# rplN (Large ribosomal subunit protein uL14), Enterococcus faecalis

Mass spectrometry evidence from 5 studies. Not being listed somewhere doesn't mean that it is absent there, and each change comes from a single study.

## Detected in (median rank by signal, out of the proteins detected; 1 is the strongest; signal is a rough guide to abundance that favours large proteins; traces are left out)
* cultured cells	rank 48 of 1700 (3 studies, 38 to 86)
* biofilm (Proteus mirabilis with Enterococcus faecalis)	rank 160 of 5000 (1 study)

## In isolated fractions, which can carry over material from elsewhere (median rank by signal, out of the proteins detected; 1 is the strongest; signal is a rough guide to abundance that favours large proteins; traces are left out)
* cultured cells, soluble fraction	rank 53 of 1500 (1 study)